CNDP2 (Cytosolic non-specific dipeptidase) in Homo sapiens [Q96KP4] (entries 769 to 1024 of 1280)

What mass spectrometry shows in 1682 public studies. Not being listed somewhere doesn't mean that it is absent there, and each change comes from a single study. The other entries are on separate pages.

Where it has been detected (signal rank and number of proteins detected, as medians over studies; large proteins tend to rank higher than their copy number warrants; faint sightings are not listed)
- NCM460 cells | rank 540 of 1300 (1 study)
- Huh7 cells (Homo sapiens with SARS coronavirus) | rank 1200 of 6500 (1 study)
- occipital artery | rank 980 of 4200 (1 study)
- TEX cells | rank 1200 of 6800 (1 study)
- left ventricle myocardium | rank 790 of 2700 (2 studies, 500 to 1100)
- SCaBER cells | rank 1100 of 5400 (1 study)
- ES-2 cells | rank 1100 of 4800 (1 study)
- NIH:OVCAR-3 cells | rank 1100 of 4900 (1 study)
- vitreous humor | rank 360 of 560 (1 study)
- CaOV3 cells | rank 1100 of 5000 (1 study)
- H1792 cells | rank 820 of 2900 (1 study)
- AC16 cells (Homo sapiens with Severe acute respiratory syndrome coronavirus 2) | rank 1000 of 4400 (1 study)
- SCC61 cells | rank 880 of 3300 (1 study)
- OECM-1 cells | rank 1300 of 6700 (1 study)
- OVCAR-3 cells | rank 1400 of 8700 (2 studies, 690 to 2200)
- 451Lu cells | rank 970 of 4000 (1 study)
- pheochromocytoma cells | rank 930 of 3600 (1 study)
- AC16 cells | rank 1200 of 6500 (2 studies, 970 to 1500)
- bone marrow reticulocytes | rank 650 of 1700 (1 study)
- TIG-3 cells | rank 1300 of 6700 (1 study)
- BT40 cells | rank 1100 of 4600 (1 study)
- BEAS-2B cells | rank 790 of 2500 (3 studies, 330 to 1100)
- WPMY-1 cells | rank 880 of 3100 (1 study)
- aortic smooth muscle cells | rank 1200 of 5300 (1 study)
- C-33 A cells | rank 590 of 1400 (1 study)
- OV81.2 cells | rank 1400 of 7200 (1 study)
- IMR-32 cells | rank 910 of 3200 (1 study)
- femoral artery | rank 980 of 3600 (1 study)
- BxPC-3 cells | rank 950 of 3300 (3 studies, 720 to 960)
- HEK293T cells | rank 1200 of 5300 (46 studies, middle half 1000 to 1500)
- OE19 cells | rank 950 of 3200 (1 study)
- 293T cells (Homo sapiens with Severe acute respiratory syndrome coronavirus 2) | rank 1500 of 7600 (1 study)
- diffuse intrinsic pontine glioma cells | rank 860 of 2600 (1 study)
- H1944 cells | rank 870 of 2700 (1 study)
- Huh-7 Lunet cells | rank 870 of 2700 (1 study)
- Huh7 xenograft tumor (Homo sapiens with Mus musculus) | rank 1100 of 4400 (1 study)
- H4 neuroglioma cells | rank 1000 of 3500 (1 study)
- appendix | rank 770 of 2000 (1 study)
- myoblasts | rank 880 of 2700 (2 studies, 700 to 1100)
- SK-HEP-1 cells | rank 1000 of 3600 (1 study)
- Hs 578T cells | rank 1300 of 5600 (2 studies, 800 to 1800)
- type 2 skeletal muscle fibers | rank 750 of 1900 (1 study)
- skeletal muscle organoids | rank 530 of 920 (1 study)
- type 1 skeletal muscle fibers | rank 760 of 1900 (1 study)
- blood neutrophils | rank 1000 of 3500 (10 studies, middle half 1000 to 1300)
- skeletal muscle | rank 890 of 2600 (12 studies, middle half 780 to 1200)
- OVCAR-8 cells | rank 1400 of 6000 (3 studies, 1000 to 1700)
- HCT-15 cells | rank 1400 of 5900 (2 studies, 780 to 1900)
- PC-3 and PC-3M cells | rank 920 of 2600 (1 study)
- NCI-H1650 cells | rank 1000 of 3300 (1 study)
- pelvis bone marrow | rank 1300 of 5500 (1 study)
- VM-Cub-1 cells | rank 880 of 2400 (1 study)
- KYSE-270 cells | rank 1600 of 8300 (1 study)
- right atrial appendage | rank 1100 of 3900 (1 study)
- red blood cells | rank 510 of 800 (2 studies, 510 to 520)
- SU.86.86 cells | rank 1600 of 7900 (1 study)
- muscle-tendon tissue | rank 990 of 3000 (1 study)
- menstrual blood-derived mesenchymal stem cells | rank 650 of 1300 (1 study)
- astrocytes (Homo sapiens with Severe acute respiratory syndrome coronavirus 2) | rank 1400 of 5600 (1 study)
- AGS cells | rank 1300 of 5300 (3 studies, 740 to 1600)
- MDA-MB-436 cells | rank 740 of 1600 (1 study)
- saliva | rank 560 of 930 (4 studies, 300 to 650)
- T-ALL cells | rank 1300 of 4800 (2 studies, 1100 to 1400)
- glioblastoma primary cells | rank 1000 of 3200 (1 study)
- bronchoalveolar lavage fluid (Homo sapiens with Severe acute respiratory syndrome coronavirus 2) | rank 500 of 720 (1 study)
- HK-2 cells | rank 1300 of 4600 (2 studies, 1100 to 1400)
- HMEC-1 cells | rank 1100 of 3300 (1 study)
- SK-N-SH cells (Homo sapiens with West Nile virus) | rank 1100 of 3200 (1 study)
- CuFi-5 cells | rank 1100 of 3700 (1 study)
- D283 Med cells | rank 1800 of 9600 (1 study)
- VL-17A cells | rank 1500 of 6100 (1 study)
- low-density neutrophils | rank 1100 of 3200 (1 study)
- SUIT-2 cells | rank 910 of 2300 (2 studies, 870 to 940)
- Flp-In T-REx 293 cells | rank 1700 of 8300 (1 study)
- fibroblasts (Homo sapiens with Murine respirovirus) | rank 1600 of 7300 (1 study)
- SCC-25 cells | rank 1100 of 3300 (1 study)
- myospheres | rank 940 of 2500 (1 study)
- HFFF2 cells (Homo sapiens with Human betaherpesvirus 5) | rank 1600 of 6800 (1 study)
- amniotic fluid cells | rank 810 of 1800 (3 studies, 580 to 1100)
- SK-N-SH cells (Homo sapiens with Japanese encephalitis virus) | rank 1100 of 3200 (1 study)
- myotubes | rank 970 of 2500 (3 studies, 780 to 1200)
- HFFF2 cells | rank 1600 of 6700 (1 study)
- EGI-1 cells | rank 1500 of 5800 (1 study)
- SW1990 cells | rank 1600 of 7000 (1 study)
- leukocytes | rank 580 of 880 (1 study)
- epidermis | rank 940 of 2300 (3 studies, 530 to 1300)
- skull | rank 1300 of 4200 (2 studies, 770 to 1800)
- SNU-475 cells | rank 640 of 1000 (1 study)
- skeletal muscle fibers | rank 990 of 2400 (4 studies, 730 to 2200)
- SW480 and SW620 cells | rank 1200 of 3700 (1 study)
- neuroblastoma cells | rank 1200 of 3800 (1 study)
- follicular fluid | rank 630 of 980 (1 study)
- valve interstitial cells | rank 1800 of 7600 (1 study)
- endometrial stromal cells | rank 720 of 1300 (1 study)
- myoblasts (Homo sapiens with Zika virus) | rank 1200 of 3300 (1 study)
- hTERT-BJ-5ta fibroblasts | rank 990 of 2300 (1 study)
- astrocytes (Homo sapiens with Human immunodeficiency virus 1 with Severe acute respiratory syndrome coronavirus 2) | rank 1500 of 5600 (1 study)
- adipose-derived stem cells | rank 1100 of 3100 (1 study)
- 293T cells | rank 1500 of 5400 (2 studies)
- gingival crevicular fluid | rank 620 of 880 (1 study)
- SK-N-SH cells | rank 1200 of 3300 (1 study)
- MD55A3 cells | rank 1800 of 7700 (1 study)
- Hs 766T cells | rank 1000 of 2400 (2 studies, 910 to 1200)
- SK-N-BE(2) cells | rank 1800 of 6600 (2 studies, 1700 to 1800)
- Huh7 cells (Homo sapiens with MERS coronavirus) | rank 1800 of 6900 (1 study)
- BE(2)-C cells | rank 1700 of 5400 (2 studies, 1600 to 1700)
- cultured adipocytes | rank 1800 of 6000 (1 study)
- MO3.13 cells | rank 950 of 1700 (3 studies, 800 to 1000)
- OE33 cells | rank 1600 of 4600 (2 studies, 1400 to 1700)
- differentiated SH-SY5Y cells | rank 850 of 1300 (1 study)
- ECRF24 cells | rank 1300 of 3300 (1 study)
- Expi293F cells | rank 1400 of 3400 (1 study)
- bone marrow stromal stem cells | rank 1400 of 3700 (1 study)
- SK-N-BE(2) cells (Homo sapiens with Human alphaherpesvirus 3) | rank 1800 of 5600 (1 study)
- 3D intestinal model (Homo sapiens with Entamoeba histolytica) | rank 830 of 1200 (1 study)
- NLF cells | rank 1400 of 3600 (1 study)
- RERF-LC-KJ cells | rank 1400 of 3300 (1 study)
- NCI-H838 cells | rank 1400 of 3100 (1 study)
- Huh7 cells (Homo sapiens with Zika virus) | rank 1000 of 1800 (1 study)
- JSQ-3 cells | rank 1400 of 3300 (1 study)
- drain fluid | rank 950 of 1500 (1 study)
- iPSC-derived cardioids | rank 1700 of 4600 (1 study)
- Huh7 cells (Homo sapiens with Poliovirus) | rank 1100 of 1800 (1 study)
- SUIT-2.028 cells | rank 1000 of 1700 (1 study)
- RH36 cells | rank 1600 of 4300 (1 study)
- SUP-T1 cells | rank 1300 of 2700 (2 studies, 850 to 1800)
- surgical drain fluid | rank 1100 of 1700 (1 study)
- fibroblasts (Homo sapiens with Human betaherpesvirus 5) | rank 2200 of 6900 (1 study)
- HSMM-C3 cells | rank 1700 of 4100 (1 study)
- NBL-S cells | rank 1700 of 3900 (1 study)
- SK-N-BE(2)-C cells | rank 1900 of 4700 (1 study)
- SU-DIPGXIII cells | rank 1400 of 2600 (1 study)
- 1411H cells | rank 1300 of 2100 (1 study)
- breast cell lines | rank 1400 of 2300 (1 study)
- OMM2.3 cells | rank 1600 of 3300 (1 study)
- HMC3 cells | rank 2600 of 8100 (2 studies, 1400 to 3800)
- H1688 cells | rank 1400 of 2200 (1 study)
- LN-18 cells | rank 1500 of 2300 (1 study)
- HFF cells infected with parasites (Toxoplasma gondii with Homo sapiens) | rank 2000 of 4000 (1 study)
- PEO1 cells | rank 2600 of 6300 (1 study)
- KM12 cells | rank 2600 of 5500 (2 studies, 1700 to 3500)
- HSC-6 cells | rank 2000 of 3200 (1 study)
- SF188 cells | rank 1900 of 2800 (1 study)
- N/TERT-1 keratinocytes | rank 3500 of 6900 (1 study)
- OV231 cells | rank 4100 of 7200 (1 study)
- GP2d cells | rank 3900 of 6200 (1 study)

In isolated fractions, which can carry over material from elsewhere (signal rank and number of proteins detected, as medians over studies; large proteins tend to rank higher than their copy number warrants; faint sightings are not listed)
- seminal plasma, extracellular vesicles | rank 15 of 2200 (1 study)
- hippocampus, lysis buffer extract | rank 33 of 4300 (1 study)
- brain white matter, myelin | rank 87 of 4600 (1 study)
- retina, lysis buffer extract | rank 93 of 4400 (1 study)
- LNCaP cells, extracellular vesicles | rank 98 of 3800 (1 study)
- LS1034 cells, culture medium | rank 140 of 5700 (1 study)
- spinal cord, synaptoneurosomes | rank 140 of 5500 (1 study)
- hippocampus, RIPA buffer extract | rank 140 of 4200 (1 study)
- angular gyrus, Sarkosyl-soluble fraction | rank 140 of 4000 (1 study)
- fibroblasts, cytosol | rank 180 of 6100 (1 study)
- fibroblasts, cytosol (Homo sapiens with Murine respirovirus) | rank 180 of 5900 (1 study)
- iPSC-derived astrocytes, culture medium | rank 130 of 3100 (1 study)
- circulating angiogenic cells, culture medium | rank 92 of 1100 (1 study)
- retina, RIPA buffer extract | rank 190 of 4600 (1 study)
- glomerulus, cellular fraction | rank 140 of 2300 (1 study)
- NCI-H2081 cells, culture medium | rank 110 of 1400 (1 study)
- DiFi cells, supermeres | rank 100 of 1100 (2 studies, 77 to 130)
- MDA-MB-231 cells, culture medium | rank 170 of 2700 (3 studies, 150 to 230)
- prefrontal cortex, large extracellular vesicles | rank 110 of 1100 (1 study)
- MHCC97L cells, culture medium | rank 110 of 1100 (1 study)
- bronchoalveolar lavage fluid, depleted of abundant proteins | rank 120 of 1200 (2 studies, 95 to 150)
- Man-13 embryonic stem cells, culture medium | rank 170 of 2300 (1 study)
- breast milk, milk serum | rank 50 of 200 (1 study)
- lung cancer cell lines, culture medium | rank 240 of 4100 (1 study)
- Brodmann area 39 cortex, sarkosyl-insoluble fraction | rank 130 of 1200 (1 study)
- frontal cortex, aggregate-depleted supernatant | rank 150 of 1500 (1 study)
- HPDE cells, culture medium | rank 170 of 2000 (1 study)
- H1703 cells, culture medium | rank 130 of 1100 (1 study)
- brain microvessels, microvessels | rank 160 of 1600 (1 study)
- HBEC34-KT cells, culture medium | rank 140 of 1400 (1 study)
- U937 cells, culture medium | rank 180 of 2100 (1 study)
- MIA PaCa-2 cells, soluble fraction | rank 180 of 2000 (1 study)
- cerebral cortex, synaptoneurosomes | rank 300 of 5400 (1 study)
- brain, total lysate | rank 130 of 1100 (1 study)
- stomach, ultrafiltrate below 10 kDa | rank 170 of 1700 (1 study)
- angular gyrus, sarkosyl-insoluble fraction | rank 370 of 7500 (1 study)
- bronchial epithelial cells, mucus | rank 270 of 4000 (1 study)
- activated naive B cells, cytoplasm | rank 100 of 560 (1 study)
- nasal epithelial cells, mucus | rank 270 of 4000 (1 study)
- white matter, extracellular vesicles | rank 260 of 3500 (1 study)
- cingulate gyrus, sarkosyl-insoluble fraction | rank 140 of 1100 (1 study)
- H1975 cells, culture medium | rank 150 of 1200 (1 study)
- SW1573 cells, culture medium | rank 150 of 970 (1 study)
- pancreatic ductal adenocarcinoma cells, secretome | rank 260 of 3100 (1 study)
- bronchial epithelial cells, apical secretome | rank 110 of 500 (1 study)
- MDA-MB-231 cells, sheddome supernatant | rank 220 of 2100 (1 study)
- amniotic fluid, extracellular vesicles | rank 280 of 3400 (3 studies, 260 to 530)
- PANC-1 cells, culture medium | rank 230 of 2200 (2 studies, 210 to 250)
- brain, extracellular vesicles | rank 240 of 2400 (2 studies, 210 to 280)
- liver, S9 fraction | rank 140 of 850 (1 study)
- HaCaT cells, culture medium | rank 150 of 890 (2 studies, 140 to 150)
- C-33 A cells, cytoplasm | rank 240 of 2300 (1 study)
- frontal cortex, sarkosyl-insoluble fraction | rank 190 of 1400 (2 studies, 24 to 360)
- naive pluripotent stem cells, chromatin | rank 390 of 5600 (1 study)
- MDA-MB-231 cells, cytosol | rank 340 of 4200 (1 study)
- H2228 cells, culture medium | rank 190 of 1300 (1 study)
- glioblastoma cells, culture medium | rank 260 of 2300 (2 studies, 120 to 390)
- kidney tubulointerstitium, extracellular matrix-enriched fraction | rank 210 of 1500 (1 study)
- T cells, extracellular vesicles | rank 130 of 560 (1 study)
- MCF-7 cells, extracellular vesicles | rank 260 of 2300 (2 studies, 220 to 300)
- HPDE H6c7 cells, culture medium | rank 130 of 510 (1 study)
- placenta, culture medium | rank 110 of 360 (1 study)
- foreskin fibroblasts, cytoplasm | rank 440 of 5900 (1 study)
- iPSC-derived astrocytes, extracellular vesicles | rank 340 of 3600 (1 study)
- fibroblasts, culture medium | rank 240 of 1700 (1 study)
- A549 cells, culture medium | rank 310 of 2900 (2 studies, 240 to 370)
- retinal pigment epithelium, mitochondria-enriched fraction | rank 370 of 4100 (1 study)
- cerebral cortex, sarkosyl-insoluble fraction | rank 250 of 1800 (1 study)
- primary hepatocytes, culture medium | rank 180 of 870 (1 study)
- gastric mucus, mucus | rank 190 of 970 (1 study)
- urine, extracellular vesicles | rank 200 of 1100 (11 studies, middle half 130 to 220)
- myotubes, culture medium | rank 310 of 2500 (1 study)
- JEG-3 cells, extracellular vesicles (Homo sapiens with Zika virus) | rank 250 of 1600 (1 study)
- HCT116 cells, cytoplasm | rank 340 of 3000 (2 studies, 270 to 420)
- fetal cortex cerebroids, cellular CHAPS-soluble fraction | rank 330 of 2700 (1 study)
- substantia nigra pars compacta, neuromelanin granules | rank 220 of 1200 (1 study)
- brain microvascular endothelial cells, extracellular vesicles | rank 250 of 1500 (1 study)
- brain, sarkosyl-insoluble fraction | rank 330 of 2500 (1 study)
- frontal cortex, high-speed pellet | rank 220 of 1100 (1 study)
- lung, soluble fraction | rank 320 of 2300 (1 study)
- iPSC-derived astrocytes, extracellular vesicles (Homo sapiens with JC polyomavirus) | rank 410 of 3600 (1 study)
- spinal cord, insoluble fraction | rank 180 of 690 (1 study)
- SiHa cells, cytoplasm | rank 330 of 2200 (1 study)
- MCF10A cells, extracellular vesicles | rank 260 of 1300 (2 studies, 150 to 370)
- DiFi cells, extracellular nanoparticles | rank 260 of 1300 (1 study)
- keratinocytes, culture medium | rank 290 of 1600 (1 study)
- substantia nigra, neuromelanin granules | rank 300 of 1800 (1 study)
- spinal microtissues, culture medium | rank 210 of 830 (1 study)
- MHCCLM3 cells, extracellular vesicles | rank 280 of 1500 (1 study)
- 786-O cells, extracellular vesicles | rank 190 of 690 (1 study)
- Jurkat cells, extracellular vesicles | rank 470 of 4100 (2 studies, 430 to 510)
- kidney tubulointerstitium, cellular fraction | rank 330 of 2000 (1 study)
- monocyte-derived macrophages, culture medium | rank 220 of 930 (1 study)
- HepG2 cells, culture medium | rank 250 of 1100 (1 study)
- liver, low-speed pellet | rank 450 of 3600 (1 study)
- HNSCC cell lines, culture medium | rank 410 of 3000 (1 study)
- dental pulp stem cells, culture medium | rank 360 of 2300 (1 study)
- HUVEC, culture medium | rank 420 of 3100 (1 study)
- HCC4018 cells, culture medium | rank 290 of 1500 (1 study)
- pancreatic cancer cell lines, culture medium | rank 420 of 2900 (2 studies, 390 to 440)
- pancreatic cancer cells, culture medium | rank 280 of 1300 (1 study)
- BLaER1 cells, chromatin | rank 540 of 4800 (1 study)
- brain microvascular endothelial cells, culture medium | rank 320 of 1700 (1 study)
- JEG-3 cells, extracellular vesicles | rank 320 of 1600 (1 study)
- H1650 cells, culture medium | rank 220 of 730 (1 study)
- engineered vascular tissue, ECM-enriched extract (guanidine) | rank 710 of 7800 (1 study)
- LN-308 cells, culture medium | rank 260 of 1100 (1 study)
- breast cancer cell lines, culture medium | rank 310 of 1500 (1 study)
- pancreatic cancer stem cells, culture medium | rank 300 of 1400 (1 study)
- MEG-01 cells, secretome | rank 400 of 2300 (1 study)